Title: Hars2 Histidine--tRNA ligase, mitochondrial in Mus musculus [Q99KK9]

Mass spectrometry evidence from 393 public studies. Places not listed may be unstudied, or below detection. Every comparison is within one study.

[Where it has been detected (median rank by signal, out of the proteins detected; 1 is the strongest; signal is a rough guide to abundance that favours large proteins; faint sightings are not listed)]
• circle of Willis [no. 150 of 4000 (1 study)]
• MIN6 cells [no. 370 of 8300 (1 study)]
• MutuDC cells [no. 1000 of 6400 (1 study)]
• nucleus accumbens [no. 1000 of 5400 (1 study)]
• Paneth cells [no. 1000 of 4600 (1 study)]
• hepatoma cells [no. 1400 of 8600 (1 study)]
• Paneth cells (Mus musculus with Salmonella enterica) [no. 1000 of 4600 (1 study)]
• bone marrow [no. 1400 of 7600 (2 studies, 1000 to 1800)]
• reprogrammed hepatocytes [no. 1000 of 3800 (1 study)]
• colon epithelium (Mus musculus with Citrobacter rodentium) [no. 1300 of 6300 (1 study)]
• cardiomyocytes [no. 1100 of 3900 (2 studies, 900 to 1200)]
• CLU177 cells [no. 1200 of 4100 (1 study)]
• gastrocnemius muscle [no. 1200 of 4000 (2 studies, 660 to 1700)]
• dentate gyrus [no. 1300 of 4700 (1 study)]
• splenic red pulp macrophages [no. 1600 of 6400 (1 study)]
• granulosa cells [no. 1100 of 3200 (1 study)]
• visceral adipose tissue [no. 1900 of 8700 (1 study)]
• Y1 cells [no. 1200 of 3400 (1 study)]
• pancreatic cancer cells [no. 1700 of 7100 (1 study)]
• pancreatic epithelial cells [no. 1500 of 5400 (1 study)]
• Th17 cells [no. 1200 of 3100 (1 study)]
• subcutaneous adipose tissue [no. 2000 of 8700 (1 study)]
• KPK cells [no. 1300 of 3700 (1 study)]
• brown adipose tissue [no. 1400 of 4500 (10 studies, middle half 1200 to 1700)]
• colon (Mus musculus with Citrobacter rodentium) [no. 1500 of 4700 (1 study)]
• colon epithelial cells [no. 1600 of 5800 (4 studies, 1100 to 2100)]
• embryo head [no. 1900 of 7400 (1 study)]
• large intestine [no. 1900 of 7300 (1 study)]
• pancreas [no. 1800 of 7000 (3 studies, 610 to 3900)]
• γδT17 cells [no. 1800 of 6100 (1 study)]
• B cells [no. 1800 of 6000 (3 studies, 1600 to 3200)]
• KP-1 cells [no. 1400 of 3600 (1 study)]
• kidney tubules [no. 1800 of 6100 (2 studies, 1700 to 1900)]
• peritoneal macrophages [no. 1900 of 6800 (1 study)]
• back skin dermis [no. 1000 of 1900 (1 study)]
• lung fibroblasts [no. 2000 of 7100 (1 study)]
• neuroblastoma tumor [no. 2200 of 8200 (2 studies, 490 to 3900)]
• glomerulus [no. 1900 of 6300 (3 studies, 1900 to 4200)]
• C2C12 myotubes [no. 1800 of 5400 (2 studies, 1300 to 2300)]
• Hepa 1-6 cells [no. 2200 of 7800 (1 study)]
• gastric epithelial cells [no. 1700 of 4400 (1 study)]
• quadriceps muscle [no. 1700 of 4700 (2 studies, 820 to 2600)]
• jejunum [no. 2200 of 7600 (2 studies, 470 to 4000)]
• iKras PDAC cells [no. 1800 of 5100 (1 study)]
• gonadal adipose tissue [no. 2100 of 6400 (1 study)]
• N9 microglia [no. 2100 of 6300 (1 study)]
• CD4+ T cells [no. 2200 of 7100 (5 studies, 1100 to 4100)]
• activated B cells [no. 2400 of 7800 (2 studies, 1800 to 2900)]
• pancreatic cancer organoids [no. 1900 of 5100 (1 study)]
• intestinal epithelial cells [no. 2300 of 7300 (1 study)]
• glomeruli [no. 2700 of 9700 (1 study)]
• hepatocytes [no. 2300 of 7100 (2 studies, 1800 to 2900)]
• BV-2 cells [no. 2300 of 7100 (2 studies, 720 to 4000)]
• ML-1 cells [no. 2300 of 7000 (1 study)]
• retina [no. 2200 of 6100 (5 studies, 1500 to 4000)]
• cortical astrocytes [no. 2300 of 6500 (1 study)]
• kidney medullary cells [no. 1800 of 4200 (1 study)]
• LLC cells [no. 2100 of 5500 (1 study)]
• heart left ventricle [no. 2000 of 5000 (3 studies, 1300 to 2200)]
• fibroblasts [no. 2300 of 6400 (2 studies, 1500 to 3100)]
• left ventricle [no. 2000 of 4900 (4 studies, 2000 to 2200)]
• diaphragm [no. 2300 of 6100 (1 study)]
• induced regulatory T cells [no. 1800 of 3800 (1 study)]
• spleen B cells [no. 2300 of 5900 (2 studies, 2100 to 2400)]
• spinal cord macrophages [no. 2700 of 8400 (1 study)]
• heart [no. 2000 of 4600 (17 studies, middle half 1700 to 2500)]
• cerebral cortex [no. 2500 of 7000 (5 studies, 1100 to 3900)]
• lymph node fibroblastic reticular cells [no. 1600 of 2800 (1 study)]
• mIMCD-3 cells [no. 2200 of 5100 (2 studies, 1700 to 2600)]
• mini-oocytes [no. 2400 of 6000 (1 study)]
• small intestine [no. 2400 of 6000 (2 studies, 1500 to 3200)]
• naive CD4+ T cells [no. 2000 of 4200 (2 studies, 1700 to 2300)]
• NSC-34 cells [no. 2400 of 6300 (1 study)]
• skeletal muscle [no. 1900 of 3700 (6 studies, 1200 to 4500)]
• tenocytes [no. 2400 of 6200 (1 study)]
• midbrain [no. 2200 of 5100 (1 study)]
• adipose tissue [no. 2500 of 6500 (1 study)]
• IMG microglial cells [no. 2800 of 7700 (2 studies, 2500 to 3100)]
• T cells [no. 2200 of 5100 (4 studies, 920 to 4400)]
• microglia [no. 2500 of 6300 (7 studies, 1100 to 4200)]
• intestinal organoids [no. 2300 of 5300 (2 studies, 1900 to 2700)]
• left atrium [no. 2300 of 5300 (2 studies, 1800 to 2800)]
• right ventricle [no. 2200 of 4900 (3 studies, 2100 to 2300)]
• subcutaneous white adipose tissue [no. 2700 of 7100 (2 studies, 2200 to 3200)]
• LM3 cells [no. 2400 of 5800 (1 study)]
• bone marrow pro/pre-B cells [no. 2100 of 4200 (1 study)]
• kidney glomerulus [no. 3000 of 8800 (1 study)]
• activated splenocytes [no. 2300 of 5000 (1 study)]
• bone marrow-derived dendritic cells (Mus musculus with Murine coronavirus) [no. 1600 of 2600 (1 study)]
• hematopoietic progenitor cells [no. 2700 of 6600 (1 study)]
• podocytes [no. 2400 of 5500 (2 studies, 2400 to 2500)]
• embryonic fibroblasts [no. 2700 of 6500 (17 studies, middle half 2000 to 3200)]
• striatum [no. 2500 of 5700 (5 studies, 2100 to 4000)]
• pericytes [no. 2400 of 5000 (1 study)]
• primary myoblasts [no. 2400 of 5000 (2 studies, 1800 to 3000)]
• kidney [no. 2600 of 5800 (18 studies, middle half 1900 to 2900)]
• sperm [no. 2300 of 4700 (2 studies, 2000 to 2700)]
• right atrium [no. 2500 of 5500 (2 studies, 1900 to 3200)]
• Neuro-2a cells [no. 2900 of 7200 (2 studies, 2400 to 3400)]
• thymus [no. 3000 of 7800 (3 studies, 1800 to 3500)]
• ovary [no. 2800 of 6900 (2 studies, 1400 to 4300)]
• pancreatic islets [no. 3200 of 8400 (3 studies, 3000 to 3600)]
• anterior presomitic mesoderm [no. 3000 of 7500 (1 study)]
• testis [no. 2900 of 7200 (5 studies, 2200 to 4700)]
• B16-F10 cells [no. 3000 of 7400 (1 study)]
• bone marrow-derived dendritic cells [no. 1800 of 2600 (1 study)]
• alveolar macrophages [no. 2200 of 4000 (1 study)]
• NIH-3T3 cells [no. 2800 of 6200 (4 studies, 1100 to 4000)]
• thalamus [no. 3300 of 8800 (1 study)]
• spleen [no. 3000 of 7000 (10 studies, middle half 2200 to 3600)]
• Hoxb8-derived macrophages [no. 2600 of 5100 (2 studies, 2500 to 2600)]
• somites [no. 3100 of 7500 (1 study)]
• naive CD8+ T cells [no. 2500 of 4700 (2 studies, 2400 to 2600)]
• bone marrow-derived macrophages [no. 2800 of 6200 (7 studies, 1700 to 3600)]
• astrocytes [no. 3000 of 6800 (2 studies, 1000 to 4900)]
• forebrain [no. 3100 of 7600 (1 study)]
• liver [no. 2700 of 5700 (50 studies, middle half 2100 to 3300)]
• spinal cord stem cell cultures [no. 2600 of 4900 (1 study)]
• round spermatids [no. 3100 of 7000 (1 study)]
• blood progenitor cells [no. 3300 of 8300 (1 study)]
• neural stem cells [no. 3000 of 6500 (2 studies, 2700 to 3200)]
• cortical neurons [no. 2800 of 5800 (6 studies, 1600 to 3500)]
• neural retina [no. 3000 of 6200 (2 studies, 2700 to 3300)]
• mesangial cells [no. 2200 of 3500 (1 study)]
• C2C12 cells [no. 3200 of 7200 (1 study)]
• cultured hippocampal neurons [no. 2500 of 4400 (1 study)]
• intestine [no. 2500 of 4500 (3 studies, 1300 to 4400)]
• spinal cord neural stem cells [no. 2800 of 5400 (1 study)]
• preCFU-E bone marrow progenitors [no. 2600 of 4400 (1 study)]
• primary neurons [no. 3700 of 9200 (1 study)]
• soleus muscle [no. 2700 of 4900 (4 studies, 950 to 3100)]
• lymph node T cells [no. 3200 of 7000 (1 study)]
• posterior presomitic mesoderm [no. 3300 of 7400 (1 study)]
• brain [no. 3200 of 6700 (17 studies, middle half 2700 to 4000)]
• liver sinusoidal endothelial cells [no. 3100 of 6500 (1 study)]
• hippocampus [no. 3000 of 6000 (13 studies, middle half 2500 to 3800)]
• embryonic stem cells [no. 3000 of 5700 (13 studies, middle half 2100 to 4000)]
• marginal zone B cells [no. 2700 of 4900 (1 study)]
• small intestine epithelium [no. 2700 of 4900 (1 study)]
• splenic marginal zone B cells [no. 2700 of 4900 (1 study)]
• natural killer cells [no. 2600 of 4600 (2 studies, 2600 to 2700)]
• J774A.1 cells [no. 3000 of 5900 (1 study)]
• RAW264.7 cells [no. 2900 of 5300 (3 studies, 2600 to 3100)]
• skin fibroblasts [no. 2900 of 5400 (1 study)]
• MEF cells [no. 2800 of 5100 (1 study)]
• proximal colon [no. 3100 of 5900 (1 study)]
• peritoneal mast cells [no. 2700 of 4700 (1 study)]
• prefrontal cortex [no. 3000 of 5600 (2 studies, 2600 to 3400)]
• activated CD4+ T cells [no. 2700 of 4600 (2 studies, 2400 to 3000)]
• epididymal white adipose tissue [no. 3200 of 6200 (3 studies, 3000 to 3200)]
• osteoclasts [no. 2400 of 3400 (1 study)]
• femur [no. 3200 of 6200 (1 study)]
• inhibitory forebrain neurons [no. 2500 of 3800 (1 study)]
• Th2 cells [no. 3400 of 7100 (1 study)]
• GT1-7 cells [no. 2500 of 3700 (1 study)]
• distal colon [no. 3200 of 6000 (1 study)]
• forearm bone [no. 3300 of 6400 (1 study)]
• colon [no. 3700 of 8200 (4 studies, 1700 to 4700)]
• cultured microglia [no. 3500 of 7000 (1 study)]
• immortalized bone marrow-derived macrophages [no. 3100 of 5600 (2 studies)]
• glomerular endothelial cells [no. 2600 of 4000 (1 study)]
• BMA3.1A7 cells [no. 3100 of 5500 (1 study)]
• forebrain excitatory neurons [no. 2900 of 4700 (1 study)]
• calvaria [no. 2800 of 4600 (1 study)]
• cerebellum [no. 3400 of 6500 (4 studies, 1500 to 4500)]
• CD8+ T cells [no. 3500 of 6800 (9 studies, middle half 2900 to 3900)]
• preMegE bone marrow progenitors [no. 2800 of 4200 (1 study)]
• gonadal white adipocytes [no. 3700 of 7600 (1 study)]
• lung adenocarcinoma cells [no. 3200 of 5500 (1 study)]
• preosteoclasts [no. 3200 of 5600 (1 study)]
• embryo [no. 3200 of 5700 (1 study)]
• pelvis [no. 3400 of 6100 (1 study)]
• Hoxb8 progenitor cells [no. 3000 of 4800 (1 study)]
• E0771 cells [no. 3400 of 6000 (1 study)]
• hippocampal neurons [no. 3800 of 7300 (2 studies, 3300 to 4300)]
• brain endothelial cells [no. 3700 of 7200 (1 study)]
• head [no. 3400 of 5800 (1 study)]
• bEnd.3 cells [no. 3300 of 5600 (1 study)]
• sciatic nerve [no. 3700 of 6800 (2 studies, 3000 to 4400)]
• dorsal root ganglion [no. 3900 of 7900 (3 studies, 2300 to 4000)]
• macrophages [no. 3300 of 5500 (2 studies, 3200 to 3400)]
• stomach [no. 3900 of 7700 (3 studies, 1800 to 4200)]
• bone marrow inflammatory monocytes [no. 3700 of 6700 (1 study)]
• peritoneal exudate cells [no. 3100 of 4700 (1 study)]
• cardiac outflow tract [no. 3600 of 6200 (1 study)]
• lung [no. 4100 of 8200 (6 studies, 2100 to 5200)]
• cytotoxic T cells [no. 3800 of 6700 (4 studies, 3500 to 4600)]
• spermatogonia [no. 3900 of 7300 (1 study)]
• small cell lung cancer cells [no. 3500 of 5700 (1 study)]
• immortalized macrophages [no. 3300 of 4900 (1 study)]
• ileum [no. 3700 of 6100 (1 study)]
• liver-recruited macrophages [no. 3200 of 4600 (1 study)]
• B16 cells [no. 3600 of 5600 (1 study)]
• paw skin [no. 4000 of 6900 (2 studies, 4000 to 4100)]
• muscle stem cells [no. 3800 of 5800 (2 studies, 3100 to 4500)]
• spermatocytes [no. 4200 of 7000 (1 study)]
• thoracic aorta [no. 4400 of 7900 (1 study)]
• blood myeloid cells [no. 4000 of 6000 (1 study)]
• hypothalamus [no. 4300 of 7100 (3 studies, 2900 to 4400)]
• gastruloids [no. 3800 of 5500 (1 study)]
• MH22a cells [no. 4200 of 6300 (1 study)]

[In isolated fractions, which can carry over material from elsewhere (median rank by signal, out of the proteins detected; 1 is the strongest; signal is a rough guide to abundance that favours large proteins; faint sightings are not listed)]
• brown adipose tissue, mitochondria [no. 390 of 2900 (2 studies, 380 to 400)]
• retina photoreceptor segments, photoreceptor segments [no. 560 of 3000 (1 study)]
• heart, mitochondria [no. 580 of 3000 (1 study)]
• brown adipocytes, mitochondria [no. 870 of 3200 (1 study)]
• kidney, nuclear extract [no. 1300 of 7200 (1 study)]
• heart left ventricle, soluble fraction [no. 1400 of 5500 (1 study)]
• lung, nuclear extract [no. 1800 of 7400 (1 study)]
• liver, nuclear extract [no. 1700 of 6500 (1 study)]
• bone marrow, membranes [no. 2100 of 8900 (1 study)]
• striatum, synaptosomes [no. 2300 of 7800 (1 study)]

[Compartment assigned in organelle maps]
• mitochondrion [cortical neurons, liver, E14TG2a cells, RAW264.7 cells]

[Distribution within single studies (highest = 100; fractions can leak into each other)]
• left ventricle 100, right ventricle 97, left atrium 61, right atrium 48
• kidney 100, thymus 49, spleen 34
• heart 100, skeletal muscle 86, small intestine 77, stomach 73, down to lung 28
• fractions of 4T1 cells: motile vesicles 100, blebbisomes 78, 2800 g pellet 37, large extracellular vesicles 9, down to small extracellular vesicles 1

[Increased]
• mouse Ba/F3 cells expressing FLT3-ITD with the insertion in the juxtamembrane domain | quizartinib (24 h) vs untreated | 1.5× (n=4)
• mouse embryonic fibroblasts and early iPSC colonies during reprogramming with Yamanaka factors | CYLD-deficient vs wild-type, day 3 of reprogramming | 1.6× (n=3)
• mouse embryonic fibroblasts and early iPSC colonies during reprogramming with Yamanaka factors | CYLD-deficient vs wild-type, day 4 of reprogramming | 1.6× (n=3)
• mouse embryonic fibroblasts and early iPSC colonies during reprogramming with Yamanaka factors | day 3 vs day 0 of reprogramming, CYLD-deficient | 1.6× (n=3)
• gastrocnemius muscle of adult male mice | COX10 knockout vs wild type | 2.4× (n=3)
• ultrapure mitochondria isolated from hearts of 11-week-old mice | Ssbp1 knockout vs control | 1.5× (n=5)
• Percoll-purified mitochondria from hearts of mice | Polrmt knockout vs control | 1.8× (n=9)
• Percoll-purified mitochondria from hearts of mice | Twnk knockout vs control | 1.6× (n=3)
• mitochondria isolated from liver of adult C3H/HeJ mice | DEN-induced tumor vs saline-treated liver | 2× (n=8)
• liver tissue of adult male C57BL/6N mice on a chow diet | IMT vs vehicle, both on a chow diet | 2.5× (n=3)
• liver tissue of adult male C57BL/6N mice on a high-fat diet | IMT vs vehicle, both on a high-fat diet | 3.2× (n=3)
• ultrapure mitochondria isolated from liver of adult male C57BL/6N mice on a chow diet | IMT vs vehicle, both on a chow diet | 2.3× (n=3)
• ultrapure mitochondria isolated from liver of adult male C57BL/6N mice on a high-fat diet | IMT vs vehicle, both on a high-fat diet | 2.6× (n=3)
• liver of mice | liver-specific Lonp1 knockout vs wild type | 2.7× (n=3)
• neocortex lysate of CD-1 mice | E15.5 vs E14 | 2.1× (n=3)
• sorted male germ cells from mouse testis | zygotene vs leptotene spermatocytes | 1.8× (n=3)
• sorted male germ cells from mouse testis | early pachytene vs zygotene spermatocytes | 2.2× (n=3)
• subcutaneous white adipose tissue of male C57BL/6J mice | cold (5 °C) vs thermoneutral (30 °C), 3 weeks | 1.8× (n=5)
• testes of adult mice | Mov10l1 conditional knockout vs littermate control | 2.8× (n=5)
• white adipose tissue of mice | 5% protein vs 20% protein diet, both high-carbohydrate, wild type | 2× (n=4)

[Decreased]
• interscapular brown adipose tissue of mice | high-fat diet vs normal chow diet | 1.4× (n=4)
• in vitro activated cytotoxic T lymphocytes from mouse, maintained in IL-2 | Usp30 knockout vs wild type, IL-2 maintained | 7.9× (n=4)
• in vitro activated cytotoxic T lymphocytes from mouse, maintained in IL-2 | Usp30 knockout vs wild type, both restimulated with anti-CD3 for 4.5 h | 5.7× (n=4)
• in vitro activated cytotoxic T lymphocytes from mouse, maintained in IL-2 | Usp30 knockout vs wild type, both restimulated with anti-CD3 for 4.5 h plus cycloheximide | 8.9× (n=4)
• mouse embryonic stem cell-derived gastruloids | 48 h vs 0 h | 1.7× (n=3)
• inguinal white adipose tissue of adult male C57BL/6J mice | high-fat diet-induced obesity vs chow-fed control | 1.8× (n=5)
• left ventricle of adult mice | high-fat diet, L-NAME and chronic hypoxia vs standard chow diet | 1.7× (n=5)
• liver of adult male CD2F1 mice | C26 tumour-bearing cachexia vs PBS control, both vehicle-treated | 1.7× (n=4)
• cultured primary mouse mast cells | IgE and IL-4 vs untreated | 1.5× (n=4)
• cultured primary mouse mast cells | IgE and IL-33 vs untreated | 1.8× (n=4)
• cultured primary mouse mast cells | IL-4 and IL-33 vs untreated | 2.4× (n=4)
• cultured primary mouse mast cells | IgE, IL-4 and IL-33 vs untreated | 2.2× (n=4)
• SILAC heavy-labelled mouse MIN6 insulinoma cells | obese-mouse adipocyte EVs (ultracentrifugation) vs vehicle | 1.6× (n=4)
• right ventricle of mice | Pkp2 conditional knockout vs control | 1.3× (n=5)
• sorted male germ cells from mouse testis | round spermatids vs late diplotene spermatocytes | 2× (n=3)

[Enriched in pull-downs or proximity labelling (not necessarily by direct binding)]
• APEX2 proximity-labelling streptavidin pull-downs from mouse C2C12 myoblasts | Twinkle-K320E-APEX2 vs empty vector | quantified only in K320E-APEX2 (n=3)
• streptavidin pull-downs of TurboID-biotinylated proteins from mouse N2a neuroblastoma cells stably expressing TurboID, labelled with 50 µM biotin for 30 min | BIN1 isoform 1-TurboID vs cytosolic TurboID proximity labeling | 2.4× (n=3)
• antibody-guided proximity-labeling pull-downs from mouse RAW264.7 macrophage cells | SSBP1 antibody vs PABPC1 antibody | 2.9× (n=3)

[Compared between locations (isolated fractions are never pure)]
• extracellular vesicles from mouse 4T1 breast cancer cells | MoVes vs small EVs | 110× higher (n=3)
• extracellular vesicles from mouse 4T1 breast cancer cells | MoVes vs large EVs | 9.8× higher (n=3)
• Mus musculus | kidney vs brain | 1.5× higher (n=2)
• Mus musculus nuclear extract | kidney vs liver, ZT4 | 1.6× higher (n=3)
• Mus musculus nuclear extract | kidney vs liver, ZT10 | 2.4× higher (n=3)
• heart tissue of mice | left atrium vs left ventricle | 1.6× lower (n=3)
• Mus musculus | liver vs brain | 1.4× higher (n=2)
• mouse neural stem cells | nucleus vs cytosol | 1.6× higher (n=4)
• Mus musculus | outer nuclear layer vs photoreceptor segments, in control mice | 17× lower (n=6)
• heart tissue of mice | right atrium vs right ventricle | 2× lower (n=3)

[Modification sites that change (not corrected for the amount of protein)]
• S66 phosphorylation (Q99KK9): mouse Ba/F3 pro-B cells expressing JAK2 | JAK2 V617F vs wild-type JAK2, both untreated | 2.1× lower (n=4)
• S66 phosphorylation (Q99KK9): mouse Ba/F3 pro-B cells expressing JAK2 V617F | Ybx1 shRNA knockdown vs non-targeting shRNA | 2.4× lower (n=4)
• S66 phosphorylation (Q99KK9): mouse Ba/F3 cells expressing FLT3-ITD with the insertion in the juxtamembrane domain | quizartinib (24 h) vs untreated | 1.5× higher (n=4)